Proteins of the adult zebrafish heart at the time of injury (1 to 390 of 1172)

Whole hearts were taken from adult zebrafish at day zero of a heart injury model. The study uses this model to ask why zebrafish cardiomyocytes can re-enter the cell cycle and regenerate damaged heart muscle, which adult mammals largely cannot. It proposes that amino acid levels prime the growth regulator mTORC1 in these cells.

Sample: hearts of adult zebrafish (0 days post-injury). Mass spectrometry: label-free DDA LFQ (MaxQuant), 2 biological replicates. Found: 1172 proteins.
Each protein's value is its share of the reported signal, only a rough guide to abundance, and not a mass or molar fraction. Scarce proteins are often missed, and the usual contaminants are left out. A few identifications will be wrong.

vmhcl [F1QSE1]: 13%; ba1 (Hemoglobin subunit beta-1) [Q90486]: 6.6%; hbaa1 (Hemoglobin subunit alpha) [Q90487]: 6.5%; mb (Myoglobin) [Q6VN46]: 5.9%; actc1a (Actin alpha cardiac muscle 1a) [Q6IQR3]: 4%; cmlc1 [B0R0F7]: 2.7%; atp5f1b (ATP synthase subunit beta) [A8WGC6]: 2.5%; apoa1b (Apolipoprotein A-Ib) [A0A0R4IKF0]: 2.4%; atp5fa1 (ATP synthase subunit alpha) [Q08BA1]: 2.1%; myh6 [B8JLS3]: 2.1%; mdh2 (Malate dehydrogenase) [Q7T334]: 1.9%; apoa2 (Apolipoprotein A-II) [B3DFP9]: 1.5%; si:ch211-5k11.8 (Hemoglobin subunit alpha) [Q6ZM17]: 1.3%; slc25a5 (ADP/ATP translocase) [Q8JHI0]: 1.2%; myl7 (Myosin light chain 2 Mlc2a) [Q801M3]: 1.2%; tpm4a [F1QKG7]: 1.1%; si:ch1073-159d7.2 (Histone H4) [A3KPR4]: 1.1%; desma (Desmin) [F1R8W3]: 0.96%; ttna [F1R7N8]: 0.96%; actn2b [E9QFR8]: 0.96%; hbaa2 (Hemoglobin, alpha adult 2) [Q6ZM13]: 0.91%; got2a (Aspartate aminotransferase, mitochondrial) [Q7SYK7]: 0.85%; ttnb [G1K2X0]: 0.83%; tfa (Serotransferrin) [B8JL43]: 0.81%; aco2 [F8W4M7]: 0.76%; hbba2 (Hemoglobin, beta adult 2) [Q6ZM12]: 0.74%; E7F4R9: 0.73%; gapdh (Glyceraldehyde-3-phosphate dehydrogenase) [Q5XJ10]: 0.69%; apoa1a (Apolipoprotein A-Ia) [O42363]: 0.68%.
si:dkey-261m9.6 (Histone H2B) [X1WHF1]: 0.59%; ba2 (Hemoglobin subunit beta-2) [Q90485]: 0.51%; mybpc3 [E7EZ79]: 0.49%; ldhba (L-lactate dehydrogenase B-A chain) [Q9PVK4]: 0.48%; got1 (Aspartate aminotransferase) [Q7ZUW8]: 0.47%; nme2b.2 (Nucleoside diphosphate kinase) [Q7SXL4]: 0.41%; eno3 (Beta-enolase) [Q6TH14]: 0.38%; cahz (Carbonic anhydrase) [Q92051]: 0.36%; aldoaa (Fructose-bisphosphate aldolase) [Q803Q7]: 0.34%; A0A0R4IJ08: 0.33%; mdh1aa (Malate dehydrogenase) [Q801E6]: 0.33%; atp5po (ATP synthase peripheral stalk subunit OSCP, mitochondrial) [Q6DRD1]: 0.33%; acsl1b (Long-chain-fatty-acid--CoA ligase) [F1QDA6]: 0.32%; ckmt2b (Creatine kinase S-type, mitochondrial) [A8E5J9]: 0.31%; ckma (creatine kinase) [A2BHA3]: 0.3%; uqcrc1 [F1QUE3]: 0.28%; acaa2 [B0S5C5]: 0.28%; uqcrc2b (Cytochrome b-c1 complex subunit 2, mitochondrial) [Q6IQ59]: 0.28%; cox4i1l (Cytochrome c oxidase subunit 4) [F1R6I1]: 0.27%; hadhaa (Trifunctional enzyme subunit alpha, mitochondrial) [A7YT47]: 0.26%; hpx (Hemopexin) [Q6PHG2]: 0.25%; myh7 (Myosin heavy chain 7) [F1QZW1]: 0.25%; nnt (NAD(P) transhydrogenase, mitochondrial) [Q6NYQ7]: 0.25%; h2ax (Histone H2AX) [Q7ZUY3]: 0.24%; hspb1 (Heat shock protein beta-1) [A4VAK4]: 0.24%; actbb/actba (Actin, cytoplasmic 2) [Q7ZVF9]: 0.23%; elnb [F8W4J7]: 0.23%; acadvl [F1Q8J4]: 0.23%; A0A0R4II73: 0.22%.
tnnt2a (Troponin T type 2a (cardiac)) [F1R0K6]: 0.22%; cs (Citrate synthase, mitochondrial) [Q7ZVY5]: 0.21%; apobb.1 (Apolipoprotein Bb, tandem duplicate 1) [Q5TZ29]: 0.21%; A0A0R4IGQ8: 0.21%; zgc:113984 (Histone H3.2) [Q4QRF4]: 0.21%; pygmb (Alpha-1,4 glucan phosphorylase) [E7EXT3]: 0.21%; si:ch1073-139a18.1 [E9QDE7]: 0.2%; slc25a3b [F1QAJ7]: 0.2%; atp5f1 [B8JIS1]: 0.2%; cyc (Cytochrome c) [Q6IQM2]: 0.19%; mt-co2 (Cytochrome c oxidase subunit 2) [Q9MIY7]: 0.19%; atp2a2b (Calcium-transporting ATPase) [A0A0R4IQS8]: 0.19%; atp5pd (ATP synthase subunit d, mitochondrial) [Q6PC77]: 0.19%; pgk1 [F1QXV8]: 0.19%; ogdha (2-oxoglutarate dehydrogenase complex component E1) [B8JI08]: 0.18%; aldh6a1 (Methylmalonate-semialdehyde/malonate-semialdehyde dehydrogenase [acylating], mitochondrial) [Q6DHT4]: 0.18%; tpi1b (Triosephosphate isomerase B) [Q90XG0]: 0.18%; atp5c1 [Q5RH26]: 0.17%; hadhab [F1QYX8]: 0.17%; fabp3 (Fatty acid-binding protein 3, muscle and heart) [Q8UVG7]: 0.17%; vdac2 (Non-selective voltage-gated ion channel VDAC2) [Q8AWD0]: 0.16%; vtg7 [Q1MTC6]: 0.16%; A0A0R4IUZ2: 0.16%; hadh (Hydroxyacyl-coenzyme A dehydrogenase, mitochondrial) [Q6DI22]: 0.16%; apoc1 (Apolipoprotein C-I) [E9QFX0]: 0.16%; dldh [Q6TNU6]: 0.16%; myh11a [B3DFS9]: 0.15%; acat1 (Acetyl-CoA acetyltransferase, mitochondrial) [Q6AZA0]: 0.15%; eef1a (Elongation factor 1-alpha) [Q92005]: 0.15%.
vtg2 (Vitellogenin 2) [Q1MTC4]: 0.15%; cox5aa (Cytochrome c oxidase subunit 5A, mitochondrial) [Q4VBU7]: 0.15%; cox5b2 (Cytochrome c oxidase subunit 5B, mitochondrial) [Q0P3U4]: 0.15%; si:ch211-103n10.5 [B0R0K9]: 0.14%; got2b [F1QCD4]: 0.14%; immt (MICOS complex subunit MIC60) [Q6PFS4]: 0.14%; myh7bb (Myosin-7B) [E9QF07]: 0.14%; ywhaba (14-3-3 protein beta/alpha-A) [Q5PRD0]: 0.14%; krt8 (Keratin, type II cytoskeletal 8) [Q6NWF6]: 0.14%; ak1 (Adenylate kinase isoenzyme 1) [Q68EH2]: 0.14%; pdhb (Pyruvate dehydrogenase E1 component subunit beta) [Q7T368]: 0.14%; pkma (Pyruvate kinase) [A0A0R4IGP6]: 0.13%; gstk1 (Glutathione S-transferase kappa) [Q6DGU9]: 0.13%; vtg4 [F1Q7L0]: 0.13%; hk1 [Q6NX09]: 0.13%; eci1 [A0A0R4IQZ3]: 0.13%; prdx2 (Peroxiredoxin-1) [Q6DGJ6]: 0.13%; fh [F1QWR4]: 0.13%; srl (Sarcalumenin) [A0A0R4IRI3]: 0.12%; uqcrh (Cytochrome b-c1 complex subunit 6) [Q3B750]: 0.12%; tuba8l4 [Q6NWJ5]: 0.12%; glud1b (glutamate dehydrogenase [NAD(P)(+)]) [Q6P3L9]: 0.12%; idh1 [B0UXL2]: 0.12%; tubb4b (Tubulin beta chain) [Q6P5M9]: 0.11%; atp5l (ATP synthase subunit g) [Q6P6E0]: 0.11%; uqcrc2a (Ubiquinol-cytochrome c reductase core protein 2a) [F1QJE0]: 0.11%; pdha1a (Pyruvate dehydrogenase E1 component subunit alpha) [Q6P948]: 0.11%; aldoab (Fructose-bisphosphate aldolase) [Q6P043]: 0.11%; apoa4b.1 [F1QHR0]: 0.11%.
hspa8 (Heat shock cognate 71 kDa protein) [Q90473]: 0.11%; pgam2 (Phosphoglycerate mutase) [Q7T3G4]: 0.1%; dlat [B3DIV6]: 0.1%; ckbb (creatine kinase) [Q8AY63]: 0.1%; tnni1b (Troponin I type 1b (Skeletal, slow)) [Q5PR62]: 0.1%; hsd17b10 (3-hydroxyacyl-CoA dehydrogenase type-2) [Q5XJS8]: 0.1%; sucla2 (Succinate--CoA ligase [ADP-forming] subunit beta, mitochondrial) [Q6PBI0]: 0.1%; atp1a1a.1 (Sodium/potassium-transporting ATPase subunit alpha) [Q9DGL6]: 0.098%; tmsb4x (Thymosin beta) [Q45QT2]: 0.098%; vdac3 (Non-selective voltage-gated ion channel VDAC3) [B0R197]: 0.098%; sptb (Spectrin beta chain) [F1QQE5]: 0.097%; cox5ab (Cytochrome c oxidase subunit 5A, mitochondrial) [A0A0R4IVC8]: 0.092%; pccb (Propionyl-CoA carboxylase beta chain, mitochondrial) [B0V0X1]: 0.09%; pcca [F1QPL7]: 0.089%; eno1a [Q6PC12]: 0.088%; decr1 [F1QB21]: 0.088%; ckmt2a [Q7ZUU6]: 0.086%; cpt1ab (carnitine O-palmitoyltransferase) [K7DY29]: 0.086%; cox6b2 (Cytochrome c oxidase subunit) [Q7SXM1]: 0.085%; sdha (Succinate dehydrogenase [ubiquinone] flavoprotein subunit, mitochondrial) [Q7ZVF3]: 0.084%; ldha (L-lactate dehydrogenase A chain) [Q9PVK5]: 0.084%; histh1l3 (Histone H1) [E9QFU6]: 0.084%; flna [F1R9P5]: 0.083%; tnnc1a (Troponin C, slow skeletal and cardiac muscles) [Q800V7]: 0.083%; hspd1 (60 kDa heat shock protein, mitochondrial) [Q803B0]: 0.081%; bcat2 (Branched-chain-amino-acid aminotransferase) [E9QFU8]: 0.081%; uqcrb (Cytochrome b-c1 complex subunit 7) [Q4VBV1]: 0.08%; A0A0G2L365: 0.079%; nipsnap2 (Protein NipSnap homolog 2) [Q9PU58]: 0.079%.
sb:cb37 [F1R8N2]: 0.079%; cyc1 (Cytochrome c1, heme protein, mitochondrial) [Q3B7R0]: 0.077%; icn (Protein S100) [Q6XG62]: 0.077%; flnca (Filamin C, gamma a (actin-binding protein 280)) [A0A0R4IUS4]: 0.075%; A0A0R4IAH3: 0.074%; prdx3 [A8E7G6]: 0.074%; gpia [F1QZL6]: 0.072%; gstm.2 (glutathione transferase) [A8KBR8]: 0.072%; myhb (Myosin heavy chain, fast skeletal muscle) [F1QVX3]: 0.072%; aifm1 [F1RBU0]: 0.071%; gstp1 [Q9DDU5]: 0.07%; A0A0R4IXL8: 0.068%; nppa (Natriuretic peptide A) [F1QVW0]: 0.068%; krt94 [F1R8U0]: 0.068%; cox6b1 (Cytochrome c oxidase subunit) [Q6DH63]: 0.067%; tufm (Elongation factor Tu) [Q5BJ17]: 0.067%; msna (Moesin a) [Q66I42]: 0.067%; ppiab (Peptidyl-prolyl cis-trans isomerase) [Q6PC53]: 0.067%; ndufs1 [F1RDA6]: 0.066%; hspa9 [F1QFC0]: 0.066%; A0A0G2KUN8: 0.065%; atp5ib [A2ARG7]: 0.065%; echs1 (Enoyl-CoA hydratase, mitochondrial) [Q7ZZ04]: 0.065%; gpib [A8DZE4]: 0.064%; uba52 (Ubiquitin-ribosomal protein eL40 fusion protein) [Q3B7P7]: 0.063%; cpt2 (Carnitine O-palmitoyltransferase 2, mitochondrial) [Q5U3U3]: 0.063%; fhl1a (Four and a half LIM domains protein 1) [A0A140LFQ9]: 0.063%; etfdh (Electron transfer flavoprotein-ubiquinone oxidoreductase) [Q66I16]: 0.062%; hsdl2 (Hydroxysteroid dehydrogenase-like protein 2) [Q6P5L8]: 0.062%.
me2 (Malic enzyme) [A5PN55]: 0.062%; fetub (Fetuin B) [E7FE90]: 0.061%; si:ch73-55i23.1 (Si:ch73-55i23.1) [A0A0R4IGS2]: 0.061%; fga (Fibrinogen alpha chain) [B8A5L6]: 0.061%; eef2b (Elongation factor 2b) [Q6P3J5]: 0.061%; idh3a (Isocitrate dehydrogenase [NAD] subunit, mitochondrial) [Q6NV33]: 0.06%; serpina1l [Q5SPJ1]: 0.06%; atp5pf (ATP synthase-coupling factor 6, mitochondrial) [B8JM34]: 0.057%; dlst [F1QFQ6]: 0.057%; uqcrq (Cytochrome b-c1 complex subunit 8) [F1QEJ5]: 0.056%; cox7a2l (Cytochrome c oxidase subunit 7A2-like, mitochondrial) [Q7SXI1]: 0.056%; gstr (Glutathione S-transferase rho) [Q1L907]: 0.055%; zgc:56235 (Non-selective voltage-gated ion channel VDAC3) [Q7ZV39]: 0.055%; slc25a11 [F1R319]: 0.054%; vtg5 [F1R2S5]: 0.054%; aldocb (Fructose-bisphosphate aldolase C-B) [Q8JH70]: 0.054%; slc4a1a (Anion exchange protein) [Q7ZZJ7]: 0.053%; mtch2 (Mitochondrial carrier homolog 2) [Q9PUL9]: 0.053%; ndufa10 [F1RDV2]: 0.053%; fabp4a (Fatty acid binding protein 11a) [Q66I80]: 0.053%; atp1b1a [Q9DGL3]: 0.052%; anxa2a [Q6P603]: 0.052%; adprhl1 (Inactive ADP-ribosyltransferase arh2) [Q5XJB9]: 0.051%; uqcr10 (Complex III subunit 9) [A0A0G2L2Q2]: 0.051%; me3 (Malic enzyme) [A4QPA0]: 0.051%; pfkmb [F1R047]: 0.05%; pgam1a (Phosphoglycerate mutase) [Q7SZR4]: 0.049%; acadm (Medium-chain specific acyl-CoA dehydrogenase, mitochondrial) [A2CG95]: 0.049%; cast (Calpastatin) [A0A0R4IPE6]: 0.048%.
suclg1 [B8JI00]: 0.048%; etfb [F1R9Y9]: 0.048%; pfkpb (ATP-dependent 6-phosphofructokinase) [X1WDM7]: 0.047%; A0A0R4INP3: 0.047%; atp5mf (ATP synthase membrane subunit f) [F6P873]: 0.047%; vwf (von Willebrand factor) [E7F9Z1]: 0.047%; pgm1 [F1QF00]: 0.046%; acads (Short-chain specific acyl-CoA dehydrogenase, mitochondrial) [Q6AXI7]: 0.045%; ndufs3 [F1R4C8]: 0.045%; myoz2b (Myozenin 2b) [F1QBP1]: 0.045%; mccc2 [A2BIN5]: 0.044%; c3a.1 [B8JKW4]: 0.043%; hibadhb [F1QE62]: 0.043%; atp5if1b (ATPase inhibitor B, mitochondrial) [Q1LYB6]: 0.043%; apobb.2 [A5WUQ7]: 0.042%; myh9b [F1QC64]: 0.042%; c3a.2 [F1QV29]: 0.042%; sorbs2a [F1Q9A0]: 0.041%; fn1b (Fibronectin) [A2CEW3]: 0.041%; A0A0G2KHA1: 0.04%; phb (Prohibitin) [Q7T1D8]: 0.04%; c1qbp (Complement component 1 Q subcomponent-binding protein, mitochondrial) [F1R3F7]: 0.039%; slmapa (Sarcolemmal membrane-associated protein) [Q08BE3]: 0.039%; cltca (Clathrin heavy chain) [F1R966]: 0.038%; sod1 (Superoxide dismutase [Cu-Zn]) [O73872]: 0.038%; fgb (Fibrinogen beta chain) [Q6NYE1]: 0.038%; fgg (Fgg protein) [Q7ZVG7]: 0.038%; pdlim5b [F1QGC3]: 0.037%; fhl2b (Four and a half LIM domains 2b) [B0V234]: 0.037%.
vcp (Transitional endoplasmic reticulum ATPase) [Q7ZU99]: 0.037%; csrp3 (Cysteine and glycine-rich protein 1) [F1QJC0]: 0.036%; ywhae1 (14-3-3 protein epsilon) [Q7ZW20]: 0.036%; ndufa9a (NADH dehydrogenase [ubiquinone] 1 alpha subcomplex subunit 9, mitochondrial) [F6NP87]: 0.036%; esyt1b [F1QVP9]: 0.035%; zgc:163061 (Histone H1) [A4QN90]: 0.035%; apoc2 (Apolipoprotein C-II) [E9QEQ1]: 0.035%; ahnak (AHNAK nucleoprotein) [F1QZ50]: 0.035%; ces2 [Q6GMJ1]: 0.035%; si:ch211-212c13.8 [X1WC44]: 0.035%; MLC3SM (Myosin light chain alkali, smooth-muscle isoform) [Q6TNS5]: 0.034%; slc8a1a (Solute carrier family 8 member 1a) [F1R4F4]: 0.034%; aldh4a1 (Delta-1-pyrroline-5-carboxylate dehydrogenase, mitochondrial) [Q7SY23]: 0.034%; A0A0R4IBQ7: 0.034%; A0A0G2L1F5: 0.033%; sod2 (Superoxide dismutase) [Q6P980]: 0.033%; gdi2 [Q6TNT9]: 0.033%; micos13 (MICOS complex subunit MIC13) [Q1LUK1]: 0.033%; idh3b [F8W2V6]: 0.033%; acad9 [F1QIL6]: 0.031%; mvp (Major vault protein) [Q6P3L0]: 0.031%; zgc:162944 (Uncharacterized protein LOC569993) [B0UYN4]: 0.03%; cox6a2 (Cytochrome c oxidase subunit) [Q66I77]: 0.03%; ndufv2 (NADH dehydrogenase [ubiquinone] flavoprotein 2, mitochondrial) [Q6PBX8]: 0.03%; calm1a (Calmodulin) [Q6PI52]: 0.03%; cp [Q6P3G1]: 0.03%; cdh2 (Cadherin-2) [Q90275]: 0.03%; adsl (Adenylosuccinate lyase) [F1R293]: 0.03%; crp3 (Pentraxin family member) [A3KPG5]: 0.03%.
gpx1a [F6NYT7]: 0.03%; mccc1 (Methylcrotonoyl-CoA carboxylase subunit alpha, mitochondrial) [A0A0R4IH35]: 0.03%; pdk4 [F1QLF7]: 0.03%; dhrs4 (Dehydrogenase/reductase (SDR family) member 4) [F1Q8N0]: 0.029%; atp5mj (6.8 kDa mitochondrial proteolipid-like) [B3DFK4]: 0.029%; tnnt2c (Slow troponin T) [Q8AVB1]: 0.029%; ndufa2 (NADH dehydrogenase [ubiquinone] 1 alpha subcomplex subunit 2) [Q4VBI5]: 0.029%; nampt1 (Nicotinamide phosphoribosyltransferase) [E7F8T6]: 0.029%; A0A0R4INZ8: 0.029%; afp4 (Antifreeze protein type IV) [Q4L216]: 0.029%; acadl [A3KQR0]: 0.029%; prdx5 [F1QCE3]: 0.029%; agla (Glycogen debranching enzyme) [A0A0R4IV67]: 0.028%; popdc2 (Popeye domain-containing 2) [Q6JWV8]: 0.028%; phb2a (Prohibitin) [Q6PC13]: 0.028%; cavin1b (Caveolae-associated protein 1b) [A6NA21]: 0.028%; mt-atp8 (ATP synthase F(0) complex subunit 8) [Q9MIY6]: 0.028%; ndufa5 (NADH dehydrogenase [ubiquinone] 1 alpha subcomplex subunit 5) [Q5BJA2]: 0.028%; hsp90ab1 (Heat shock protein HSP 90-beta) [O57521]: 0.028%; plecb (Plectin b) [E9QCV2]: 0.027%; uqcrfs1 (Cytochrome b-c1 complex subunit Rieske, mitochondrial) [A7MCR1]: 0.026%; ctnna1 (Catenin alpha-1) [Q9PVF8]: 0.026%; gnb2l1 (Small ribosomal subunit protein RACK1) [O42248]: 0.026%; hspb11 (Heat shock protein beta-11) [A5JV83]: 0.026%; bckdha (2-oxoisovalerate dehydrogenase subunit alpha) [Q4VBU0]: 0.026%; hmgb2a [B8JL30]: 0.026%; ndufa4a (Cytochrome c oxidase subunit NDUFA4) [Q7ZTT8]: 0.026%; anxa1a (Annexin) [Q804H2]: 0.026%; atp5md (ATP synthase membrane subunit DAPIT, mitochondrial) [H0WES8]: 0.025%.
tnni4a (Troponin I4a) [A0A0R4IGX4]: 0.025%; c9 (Complement component C9) [B8A565]: 0.025%; apoba [E7FBD3]: 0.025%; mmut (Methylmalonyl-CoA mutase, mitochondrial) [A5D6S3]: 0.024%; ctnnb1 (Catenin beta-1) [F1QGH7]: 0.024%; ndufv1 (NADH dehydrogenase [ubiquinone] flavoprotein 1, mitochondrial) [Q6AZA2]: 0.024%; vtg6 [F1QV15]: 0.024%; A0A0R4IPV1: 0.024%; ahsg2 (Alpha-2-HS-glycoprotein 2) [A5WWI5]: 0.024%; p4hb (Protein disulfide-isomerase) [A0A0R4IPV5]: 0.023%; anxa6 [F1R6N3]: 0.023%; aldh2.2 [F1QZU7]: 0.023%; myl9a (Myosin, light chain 9a, regulatory) [F1QYK9]: 0.023%; vdac1 (Non-selective voltage-gated ion channel VDAC1) [Q6NWC1]: 0.023%; acss1 (Acetyl-coenzyme A synthetase) [F1QYS7]: 0.023%; cfl1 (Cofilin-1) [Q6TH32]: 0.023%; ivd [Q8AW60]: 0.023%; ppp2r1ba (Protein phosphatase 2, regulatory subunit A, beta a) [A5PMV7]: 0.023%; cbr1 (carbonyl reductase (NADPH)) [Q7SYD0]: 0.022%; si:dkey-28b4.8 (Calcium-transporting ATPase) [F1Q7N8]: 0.022%; ldb3a [Q4ZGL5]: 0.022%; auh (AU RNA-binding protein/enoyl-CoA hydratase) [F1RDX1]: 0.022%; cox6c (Cytochrome c oxidase subunit 6C) [Q6ZM23]: 0.022%; ahsg1 [F1QCU8]: 0.022%; A0A0R4II13: 0.022%; lgals2a (Galectin) [Q6IQI2]: 0.022%; gapdh-2 (Glyceraldehyde-3-phosphate dehydrogenase 2) [Q5MJ86]: 0.021%; mgst3a (Glutathione S-transferase 3, mitochondrial) [Q7ZUH8]: 0.021%; tpd52l2b (Tpd52 like 2b isoform 1) [F1QXG8]: 0.021%.
tuba8l2 (Tubulin alpha chain) [Q6PC95]: 0.021%; atp5d [Q1LVG7]: 0.021%; txna (Thioredoxin) [Q7ZUI4]: 0.02%; tg [F1QFR0]: 0.02%; ktn1 (Kinectin 1) [F1QJA1]: 0.02%; aldh9a1a (4-trimethylaminobutyraldehyde dehydrogenase A) [Q7ZVB2]: 0.02%; ndufs2 (NADH dehydrogenase [ubiquinone] iron-sulfur protein 2, mitochondrial) [F1Q4N4]: 0.02%; macroh2a2 (Core histone macro-H2A) [Q4V914]: 0.02%; pclob (Protein piccolo) [A0A0R4IGI4]: 0.02%; ugp2a (UTP--glucose-1-phosphate uridylyltransferase) [B8JMZ1]: 0.02%; pygb [F1R5X0]: 0.019%; arhgdia [Q6P3J2]: 0.019%; ywhabl (Tyrosine 3-monooxygenase/tryptophan 5-monooxygenase activation protein, beta polypeptide like isoform X1) [Q6P102]: 0.019%; sfxn3 [B8JJ32]: 0.019%; ndufab1a [F1R611]: 0.019%; zgc:110843 (Uncharacterized protein LOC541492) [Q58EB0]: 0.019%; aldh7a1 [F1QR17]: 0.019%; clic4 (Chloride intracellular channel 4) [Q7ZTT4]: 0.019%; cyb5r1 [F1QJ75]: 0.018%; arvcfb (ARVCF delta catenin family member b) [A2BGY1]: 0.018%; si:ch73-368j24.12 (Histone H1) [A0A140LH63]: 0.018%; vcla (Vinculin) [B3DI32]: 0.018%; ppiaa [B8JKN6]: 0.018%; ran (GTP-binding nuclear protein Ran) [P79735]: 0.017%; mybphb (Myosin-binding protein H) [A6H8Q3]: 0.017%; leg1a (Protein leg1a) [A5PF61]: 0.017%; A0A0N4SU18: 0.017%; npepps [F1QRM9]: 0.017%; ryr2b [F8W5K5]: 0.017%.
gabbr2 (Gamma-aminobutyric acid (GABA) B receptor, 2) [Q1LUN9]: 0.017%; ndufb6 (NADH dehydrogenase [ubiquinone] 1 beta subcomplex subunit 6) [Q6PBJ6]: 0.017%; cavin2b (Caveolae-associated protein 2b) [F1R665]: 0.017%; gstm.3 (glutathione transferase) [B8JIS5]: 0.017%; nid1a (Nidogen 1a) [F1RAG3]: 0.017%; tmod1 (Tropomodulin 1) [E9QGR6]: 0.017%; h2az2a (Histone H2A.V) [Q71PD7]: 0.016%; ndrg4 (NDRG family member 4) [A6XCT1]: 0.016%; krt18 (Keratin, type I cytoskeletal 18) [Q7ZTS4]: 0.016%; uba1 [F1RCA1]: 0.016%; actn3b (Actinin alpha 3b) [Q8AX99]: 0.016%; ndrg2 (Protein NDRG2) [Q5PR98]: 0.016%; chchd10 (Coiled-coil-helix-coiled-coil-helix domain-containing 10) [Q6PBP6]: 0.016%; rplp0 (Large ribosomal subunit protein uL10) [Q9PV90]: 0.016%; rpsa (Small ribosomal subunit protein uS2) [Q803F6]: 0.016%; rpl7a (60S ribosomal protein L7a) [Q6PBZ1]: 0.016%; si:ch211-113a14.18 (Histone H1) [R4GEY3]: 0.016%; ube2l3a [F1QRD9]: 0.016%; rps7 (Small ribosomal subunit protein eS7) [P62084]: 0.016%; ndufb9 (NADH dehydrogenase [ubiquinone] 1 beta subcomplex subunit 9) [Q567Y4]: 0.016%; gstt1b [F1R826]: 0.016%; E7F9N7: 0.016%; ampd3b (AMP deaminase) [Q1LYD7]: 0.015%; ank3b [F1QNB3]: 0.015%; F6P435: 0.015%; lamc1 (Laminin subunit gamma-1) [Q1LVF0]: 0.015%; tpm3 (Tropomyosin 3) [Q803M1]: 0.015%; rpl17 (Large ribosomal subunit protein uL22) [Q7T1K0]: 0.015%; hspa5 [Q6P3L3]: 0.015%.
ldb3b (LIM domain-binding 3b) [Q802V0]: 0.015%; bckdhb [E7FDU0]: 0.015%; tubb1 (Tubulin beta chain) [E7FC32]: 0.015%; ywhabb (14-3-3 protein beta/alpha-B) [Q7T356]: 0.015%; rpl12 (Large ribosomal subunit protein uL11) [Q6DRE6]: 0.014%; h1-0 (H1.0 linker histone) [Q6NYV3]: 0.014%; coq9 [A2AV34]: 0.014%; hibch [B0S642]: 0.014%; rplp1 (Large ribosomal subunit protein P1) [Q6P5K5]: 0.014%; leg1b (Protein leg1b) [Q4QRF7]: 0.014%; gatd3 (Glutamine amidotransferase-like class 1 domain-containing protein 3, mitochondrial) [F1QCN0]: 0.014%; lrpprc [F5H8N4]: 0.013%; E7FDL6: 0.013%.

A ventricular myosin heavy chain, cardiac actin, myosin light chains, myoglobin and ATP synthase subunits rank near the top, as expected for a working, oxidative heart muscle. Hemoglobins, apolipoproteins, serotransferrin and hemopexin are also prominent, because the whole heart was sampled with the blood it contains.